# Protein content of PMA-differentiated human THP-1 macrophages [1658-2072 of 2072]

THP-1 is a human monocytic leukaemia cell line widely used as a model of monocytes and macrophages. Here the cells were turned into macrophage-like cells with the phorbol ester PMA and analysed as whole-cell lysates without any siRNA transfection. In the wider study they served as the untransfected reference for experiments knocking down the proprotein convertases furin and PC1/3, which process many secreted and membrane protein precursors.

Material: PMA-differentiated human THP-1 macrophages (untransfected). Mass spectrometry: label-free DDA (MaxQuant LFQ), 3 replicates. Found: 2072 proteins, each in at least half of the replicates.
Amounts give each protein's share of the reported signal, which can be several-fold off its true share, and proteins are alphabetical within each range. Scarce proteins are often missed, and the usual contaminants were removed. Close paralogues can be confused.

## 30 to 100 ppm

AARSD1
ADO
AGL
AGPAT1
ALG1
ALG5
ANKHD1
ARFGEF1
BAZ1B
BCAS2
BMP2K
BPNT1
C11orf68
CCDC88A
CDK5
CELF1
CHD1L
CKB
CLCN7
COMMD2
CRTC2
CTDP1
CTNNA1/CTNNA2
DAZAP1
DCAF1
DDX54
DHODH
DHX16
DHX36
DNAJC11
DPM1
ELP3
EP400
EPHX4
EXOSC2
FAM136A
FAM91A1
FAM98B/FAM98A
FNTA
FRYL
GSK3B
GTPBP1
GTPBP4
HEATR1
HIF1AN
IDE
IFI16
INF2
KIFC1
KLC1
LCP2
LIMD1
LIMK1
LSS
MCCC2
MGAT1
MOB1A/MOB1B
MRM3
MRPS26
MTREX
MYO18A
NCAPD2
NEMF
NMD3
NUBP2
OASL
OCIAD1
OSTC
PABPC4
PEF1
PI4K2A
PIH1D1
PLEKHA2
PNN
POLDIP3
POP1
PPME1
PPOX
PSMD14
PSMD4
RBM10
REL
RPL27
RPP30
RPTOR
RRAGA/RRAGB
RRP9
RUNX3
SEC16A
SEL1L
SHFL
SLC25A13
SMARCA2
SP100/SP140L
SSU72
STUB1
TBC1D13
TMED9
TMEM70
TOMM34
TOR2A
TPK1
TSSC4
TUBGCP3
UBE2O
UBE2S
UBE4A
UBL7
UFD1
USP11
USP19
USP4
VPS29
VPS33A
WDR43
YARS2
ZC3H15
ZPR1

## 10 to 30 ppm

ABHD11
ACACA
ACAD9
ACBD5
ACOT9
ACP2
ACSL5
ADAM17
ADAMTS4
AFG2B
ALG3
AMY2B/AMY2A
ANAPC4
AP3D1
AP4M1
AP5B1
API5
APOBEC3G
APOL2
APOO
ARAF
ARFIP2
ARHGAP26
ARID1A
ARMC8
ARRB1
ASL
ASMTL
ATG4B
ATG5
ATP6AP2
ATP6V1H
AZU1
BAG5
BARHL1
BCAT2
BIRC6
BLOC1S3
BMP8A/BMP8B
BST1
BTAF1
BTK
BYSL
CALHM2
CARS2
CCDC51
CCDC88B
CCS
CDK5RAP3
CDKN1A
CENPV
CIAO2B
CLNS1A
CLPB
CNOT3
CNOT9
COX6C
CTU2
DARS2
DCTN3
DDX18
DDX20
DDX47
DHRS7
DNAAF5
DNM1
DOP1B
DRG2
EARS2
EBI3
EFL1
EGR2
EHBP1L1
EIF1/EIF1B
ELP1
EMC6
EML3
EML4
EP300/CREBBP
EPN1
ERP29
ETFA
EXOC6
FAF1
FBP1
FBXO30
FBXO7
FMR1
FRMD8
FXR1
GABPA
GALE
GALM
GCA
GEMIN5
GHDC
GID8
GIPC3
GIT1
GLMN
GNA15
GTF3C1
H6PD
HDAC1/HDAC2
HNRNPDL
HOOK3
HS1BP3
HSD17B12
HTATIP2
HYI
IFIH1
IGFBP2
INTS13
IRF2BPL
IRF7
ITGB1
ITSN2
IVNS1ABP
JMJD6
KCNAB2
KDM2A
KEAP1
KIAA2013
KIF2A
KRT87P
LPCAT1
LRP10
LRRC8A
LYPLA2
MAEA
MAGOHB
MAPKAPK2
MARCKSL1
ME1
METTL16
MFN2
MIA3
MLST8
MORC3
MRPL16
MRPL46
MTM1
MTX3
MYADM
NAA20
NACC1
NAE1
NAMPT
NCAPG
NCKAP1L
NEK9
NHERF1
NIF3L1
NLRX1
NMT1
NOB1
NOC2L
NOL9
NPC1
NT5DC2
NUDT16
NUP160
NUP188
NUP205
NXF1
OSBPL8
PAIP2
PBRM1
PCCA
PCYOX1
PIEZO1
PIK3CD
PIP4K2C
PITHD1
PPAT
PPM1A
PPM1B
PRP4K
PSMA2
PSME3IP1
PSMF1
PTPMT1
PTPRJ
PUM1
PWP2
PXMP2
QNG1
QPCTL
QRICH1
QTRT1
RAB18
RAB31
RAB4A/RAB4B
RAB9A
RABGAP1L
RAD50
RAF1
RAPGEF1
RBM12B
RBM22
RBM42
RCL1
RDH11
RFC4
RIOX1
RNF126
RNF40
RPA3
RPAP1
RPIA
RRM2B
SASH1
SATB2
SCRIB
SCYL1
SDSL
SEC11C
SEPHS1
SEPTIN7
SEPTIN9
SH3GLB2
SKIC2
SLC25A22
SLC27A2
SLC35E1
SLFN5
SMAD3/SMAD2/SMAD9
SMAP1
SMCHD1
SP110
SPATS2L
SPNS1
SRSF11
SSR1
STING1
SUPV3L1
TACC1
TARBP1
TBC1D15
TBL1XR1
TBL3
TELO2
THEMIS2
TIMM13
TIMM29
TJAP1
TKFC
TMEM259
TMEM63B
TRADD
TRAPPC11
TRIM25
TRIM56
TRIM65
TRIP11
TRNT1
TSPYL5
TTC1
TWF1
TYMS
UBA3
UBQLN2
UPF2
USP24
USP47
UTP18
VCPIP1
VPS25
VPS26C
VPS33B
VPS45
WDR3
WDR36
XRN1
YPEL5
ZCCHC3
ZFR
ZNF326

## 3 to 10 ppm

AGRN
B3GALT6
C2CD5
COMMD5
HSDL1
ICOSLG
METTL13
MSH6
NAXD
NFATC2
PAPOLB/PAPOLA
PPP2R5C
RPRD1A
SERPINB6
SMG5
THEM6
TYK2
WASHC2C/WASHC2A
YRDC